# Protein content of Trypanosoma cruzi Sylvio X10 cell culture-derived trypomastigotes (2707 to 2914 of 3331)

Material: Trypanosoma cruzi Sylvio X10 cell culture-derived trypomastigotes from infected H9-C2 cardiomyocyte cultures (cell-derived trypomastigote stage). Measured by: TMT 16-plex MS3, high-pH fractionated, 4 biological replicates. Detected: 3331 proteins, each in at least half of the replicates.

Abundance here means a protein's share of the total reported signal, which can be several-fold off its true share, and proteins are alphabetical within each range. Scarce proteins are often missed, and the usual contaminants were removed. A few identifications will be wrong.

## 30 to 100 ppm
gene_name	description
A6N829	Kinetoplast-associated protein Tcp16
C3747_120g134	Unconventional myosin
C3747_25g26	Putative G-actin binding protein
C3747_329g19	Choline/carnitine acyltransferase domain-containing protein
C3747_40g133	Small ribosomal subunit protein uS5 C-terminal domain-containing protein
C3747_9g255	Putative calpain-like cysteine peptidase
C4B63_11g16	Transmembrane protein
C4B63_13g250	Flagellar associated protein
C4B63_16g272	Centrosomal protein of 162 kDa
C4B63_1g51	Bromo domain-containing protein
C4B63_22g51	Cytidyltransferase-like domain-containing protein
C4B63_267g12	Pre-mRNA-splicing factor 38 C-terminal domain-containing protein
C4B63_34g316	SRP9 domain-containing protein
C4B63_354g14	Putative retrotransposon hot spot (RHS) protein
C4B63_38g158	Polymerase nucleotidyl transferase domain-containing protein
C4B63_4g170	Abnormal spindle-like microcephaly-associated protein ASH domain-containing protein
ECC02_000657	Pre-mRNA-splicing factor 38
ECC02_001948	WW domain-containing protein
ECC02_002246	3-oxo-5-alpha-steroid
ECC02_004710	PH domain-containing protein
M4H1Y0	Ubiquitin hydrolase
MOQ_002315	Dynein heavy chain, putative
MOQ_003361	IFT81 calponin homology domain-containing protein
MOQ_005266	E3 ubiquitin-protein ligase
MOQ_006436	Trichohyalin
Tc00.1047053506661.140	Potassium channel domain-containing protein
Tc00.1047053507023.80	Uncharacterized protein
Tc00.1047053509213.50	PRA1 family protein
Tc00.1047053510247.10	R27-2 protein, putative
Tc00.1047053510729.90	Protein FAM184A/B N-terminal domain-containing protein
TCDM_01610	Phosphoglycerate mutase
TCDM_03848	Uncharacterized protein
TCDM_04673	Uncharacterized protein
TCDM_05268	Uncharacterized protein
TCDM_05650	Uncharacterized protein
TCDM_06022	Putative RNA-editing complex protein MP81
TCDM_06112	ABC transporter
TCDM_06202	Fatty acyl CoA synthetase 2
TCDM_06318	Nudix hydrolase domain-containing protein
TCDM_06936	Protein kinase
TCDM_08628	Serine/threonine protein phosphatase
TCDM_10211	Exonuclease domain-containing protein

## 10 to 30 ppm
symbol	name
A0A024A3P0	Putative RNA binding protein
C3747_10g335	Large ribosomal subunit protein mL46
C3747_117g84	Cytochrome b5 domain-containing protein 1
C3747_11g357	Uncharacterized protein
C3747_14g97	Uncharacterized protein
C3747_15g227	Proteasome activator complex subunit 4 C-terminal domain-containing protein
C3747_172g19	MIF4G domain-containing protein
C3747_18g223	Putative RNA-binding protein 29
C3747_20g261c	Uncharacterized protein
C3747_212g40	DNA-directed RNA polymerase
C3747_21g202	U2A'/phosphoprotein 32 family A C-terminal domain-containing protein
C3747_2g629	Uncharacterized protein
C3747_32g141	Putative glycerate kinase
C3747_33g216	Uncharacterized protein
C3747_41g116	Putative ubiquitin hydrolase
C3747_41g83	Eukaryotic translation initiation factor 4E-4
C3747_45g253	Uncharacterized protein
C3747_47g287	Putative Zinc-finger containing protein
C3747_58g318	Putative transcription activator
C3747_60g123	adenylate kinase
C3747_68g128	Flagellar Member 7
C3747_742g32c	Putative monothiol glutaredoxin
C3747_74g56	Suppressor of forked domain-containing protein
C3747_76g225	Macro domain-containing protein
C3747_7g337	Protein kinase domain-containing protein
C3747_89g71	Putative peroxisomal targeting signal 2 receptor
C4B63_113g64	Uncharacterized protein
C4B63_113g65	very-long-chain (3R)-3-hydroxyacyl-CoA dehydratase
C4B63_11g57	D-alanyl-glycyl endopeptidase-like protein
C4B63_122g18	Putative acyl-CoA binding protein
C4B63_12g192	Uncharacterized protein
C4B63_12g306	Uncharacterized protein
C4B63_13g166	Leucine carboxyl methyltransferase 1
C4B63_16g329	MYCBP-associated protein
C4B63_16g9	Uncharacterized protein
C4B63_17g254	Putative NAD+ synthase
C4B63_184g38	RNA polymerase II-associated protein 3
C4B63_189g13	Putative surface antigen 2 (CA-2)
C4B63_18g133	Putative serine/threonine protein phosphatase
C4B63_21g282	Mitogen-activated protein kinase
C4B63_22g55	RWD domain-containing protein
C4B63_23g188	Putative kinesin
C4B63_23g264	6-phosphofructo-2-kinase 1
C4B63_242g1	Zinc finger LSD1-type domain-containing protein
C4B63_24g218	PQ loop repeat protein
C4B63_278g5	Threonylcarbamoyladenosine tRNA methylthiotransferase
C4B63_28g68	Putative actin 3
C4B63_2g346	Uncharacterized protein
C4B63_30g291	Putative retrotransposon hot spot (RHS) protein
C4B63_32g260	B30.2/SPRY domain-containing protein
C4B63_32g32	Uncharacterized protein
C4B63_340g16	Fatty acyl-CoA reductase
C4B63_34g313	Putative casein kinase II, alpha chain
C4B63_38g74	Elongin-C
C4B63_40g33	Proteasome inhibitor PI31 subunit
C4B63_40g99	Conserved oligomeric Golgi complex subunit 2
C4B63_41g197	Integral membrane bound transporter domain-containing protein
C4B63_41g237	CSD domain-containing protein
C4B63_41g240	Bromo domain-containing protein
C4B63_43g153	Plant heme peroxidase family profile domain-containing protein
C4B63_43g74	Putative retrotransposon hot spot (RHS) protein
C4B63_43g863c	BolA-like protein
C4B63_44g179	Putative RNA-binding protein
C4B63_45g139	non-specific serine/threonine protein kinase
C4B63_47g33	Malate dehydrogenase
C4B63_47g87	Uncharacterized protein
C4B63_4g229	Uncharacterized protein
C4B63_4g354	Putative synaptotagmin
C4B63_4g419	Guanine nucleotide-binding protein-like 3 N-terminal domain-containing protein
C4B63_52g162	EF-hand domain-containing protein
C4B63_52g33	ADP/ATP translocase
C4B63_52g53	Cilia- and flagella-associated protein 263
C4B63_54g186	Putative retrotransposon hot spot (RHS) protein
C4B63_56g38	Enoyl-[acyl-carrier-protein] reductase, mitochondrial
C4B63_56g95	Putative paraflagellar rod protein
C4B63_63g15	Ribosomal protein L1p/L10e family
C4B63_63g53	Uncharacterized protein
C4B63_6g412	Mitochondrial RNA binding complex 1 subunit
C4B63_70g102	Putative tubulin-tyrosine ligase-like protein
C4B63_7g172	Uncharacterized protein
C4B63_7g423	Proteasome subunit beta
C4B63_84g25	Putative sterol C-24 reductase
C4B63_94g51	Srp40 C-terminal domain-containing protein
C4B63_95g37	Uncharacterized protein
C4B63_9g248	Intraflagellar transport protein 43
ECC02_002715	Charged multivesicular body protein 1a
ECC02_003585	Cleavage and polyadenylation specificity factor subunit 2
ECC02_004300	Mitochondrial DNA polymerase I protein B
ECC02_005092	Vacuolar protein 14 C-terminal Fig4-binding domain-containing protein
ECC02_005623	Phosphatidylinositol-4-phosphate 5-kinase related
ECC02_008707	Basal body protein
ECC02_009347	RNA polymerases N / 8 kDa subunit
ECC02_009495	NTF2 domain-containing protein
ECC02_011623	Peptidase M20 dimerisation domain-containing protein
ECC02_012530	Hexosyltransferase
KAP3	Kinetoplast DNA-associated protein 3
MOQ_000680	glutamine--fructose-6-phosphate transaminase (isomerizing)
MOQ_002274	Crooked neck
MOQ_002933	ABC transporter domain-containing protein
MOQ_004807	Uncharacterized protein
MOQ_007141	Regulator of chromosome condensation 1-like protein
MOQ_007844	Polyribonucleotide 5'-hydroxyl-kinase Clp1 P-loop domain-containing protein
MOQ_008948	Protein kinase, putative
MOQ_010059	Proteasome regulatory non-ATPase subunit 6, putative
Tc00.1047053405737.14	Uncharacterized protein
Tc00.1047053503823.10	Serine/threonine-protein phosphatase PGAM5, mitochondrial
Tc00.1047053504557.60	Phytanoyl-CoA dioxygenase
Tc00.1047053506925.20	Uncharacterized protein
Tc00.1047053506989.190	Lipophosphoglycan biosynthetic protein, putative
Tc00.1047053507023.280	Adenylate kinase isoenzyme 6 homolog
Tc00.1047053507089.240	Uncharacterized protein
Tc00.1047053507513.80	ISWI complex protein
Tc00.1047053507547.40	Enoyl-CoA hydratase/Enoyl-CoA isomerase/3-hydroxyacyl-CoA dehydrogenase, putative
Tc00.1047053507641.50	Mucin-associated surface protein (MASP)
Tc00.1047053508045.100	Primase C-terminal 2 domain-containing protein
Tc00.1047053508257.204	Cytochrome c oxidase assembly protein PET191
Tc00.1047053508503.100	Uncharacterized protein
Tc00.1047053509151.70	Uncharacterized protein
Tc00.1047053509683.20	Trichohyalin-plectin-homology domain-containing protein
Tc00.1047053510187.250	Dynein light chain
Tc00.1047053510243.80	Histone chaperone domain-containing protein
Tc00.1047053510429.30	Uncharacterized protein
Tc00.1047053511367.129	Thioesterase domain-containing protein
Tc00.1047053511717.20	Serine/threonine-protein phosphatase 2A 55 kDa regulatory subunit B
Tc00.1047053511807.50	Uncharacterized protein
TCDM_00420	Protein transport protein Sec13
TCDM_01226	SET domain-containing protein
TCDM_01234	mRNA (guanine-N(7))-methyltransferase
TCDM_02021	U3 small nucleolar RNA-associated protein 13 C-terminal domain-containing protein
TCDM_02419	5-oxoprolinase
TCDM_02834	hydroxyacylglutathione hydrolase
TCDM_02883	PSP1 C-terminal domain-containing protein
TCDM_03043	Nucleoporin (NUP54/57)
TCDM_03199	Guanine nucleotide-binding protein subunit beta-like protein
TCDM_03556	Adenylyl cyclase
TCDM_03710	Nuclear lim interactor-interacting factor
TCDM_03716	Uncharacterized protein
TCDM_04083	Hook complex protein, conserved
TCDM_04763	Centrosomal protein POC5
TCDM_04890	Uncharacterized protein
TCDM_05131	WW domain-containing protein
TCDM_05278	ethanolamine-phosphate cytidylyltransferase
TCDM_05301	AN1-type domain-containing protein
TCDM_06211	Uncharacterized protein
TCDM_06504	Flagellar attachment zone protein 1 conserved domain-containing protein
TCDM_06711	Uncharacterized protein
TCDM_06910	Uncharacterized protein
TCDM_07033	MSP domain-containing protein
TCDM_07108	Uncharacterized protein
TCDM_07197	GTP-binding elongation factor Tu family
TCDM_07242	Uncharacterized protein
TCDM_07300	Nicastrin
TCDM_07356	Uncharacterized protein
TCDM_07380	RanBP2-type domain-containing protein
TCDM_07411	Protein kinase domain-containing protein
TCDM_08070	Iron-sulfur assembly protein 1
TCDM_08477	LMBR1-like membrane protein
TCDM_08564	Uncharacterized protein
TCDM_08786	Uncharacterized protein
TCDM_09441	Uncharacterized protein
TCDM_09593	Trans-sialidase
TCDM_11208	Uncharacterized protein
TCDM_12448	Cilia- and flagella-associated protein 58 central coiled coil domain-containing protein
TCDM_13904	Uncharacterized protein
TCDM_13909	peptidylprolyl isomerase
TCDM_14213	Dpy-30 motif containing protein